Title: Unc119b, Malectin, Rattus norvegicus

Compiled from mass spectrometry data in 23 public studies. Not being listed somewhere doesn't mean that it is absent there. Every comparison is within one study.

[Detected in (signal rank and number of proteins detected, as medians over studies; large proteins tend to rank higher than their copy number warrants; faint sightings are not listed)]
thymus — #1500 of 3800 (1 study)
PC12 cells — #1800 of 3900 (1 study)
spermatids — #2000 of 4200 (1 study)
lung — #3000 of 7600 (2 studies, 2600 to 3400)
NR8383 cells — #2700 of 6000 (1 study)
astrocytes — #2200 of 3700 (1 study)
kidney — #3100 of 7300 (3 studies, 2900 to 3600)
INS-1 cells — #2700 of 5000 (1 study)
testis — #2900 of 5600 (1 study)
cultured neuronal cells — #3100 of 6300 (1 study)
submandibular gland — #2800 of 4700 (1 study)
cardiomyocytes — #2800 of 4700 (2 studies, 2700 to 3000)
INS-1E cells — #4500 of 10000 (1 study)
neurointermediate lobe of pituitary — #3700 of 7000 (1 study)
heart — #3300 of 5500 (4 studies, 2500 to 4300)
bone marrow mesenchymal stromal cells — #4200 of 7300 (1 study)
spinal cord — #4600 of 7100 (1 study)

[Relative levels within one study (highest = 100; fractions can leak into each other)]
fractions of INS-1E cells: cytoplasm 100, whole 28, nucleus 14, membranes 3

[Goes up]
7-day myotubes vs undifferentiated myoblasts — membrane-enriched fraction of rat L6 myoblast cell line differentiated into myotubes — 1.4× (n=3)

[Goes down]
angiotumoroid (tumor cells plus microvascular fragments) vs microvascular fragment spheroid — angiotumoroids of primary rat breast tumor cells co-cultured with adipose-derived microvascular fragments in low-attachment culture vs spheroids of rat adipose-derived microvascular fragments grown in low-attachment culture — 1.5× (n=4)

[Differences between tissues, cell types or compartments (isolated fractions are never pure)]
cytoplasm vs total lysate — Rattus norvegicus INS-1E cells — 2.1× higher (n=3)
membrane fraction vs total lysate — Rattus norvegicus INS-1E cells — 11× lower (n=3)
nucleus vs total lysate — Rattus norvegicus INS-1E cells — 2.1× lower (n=3)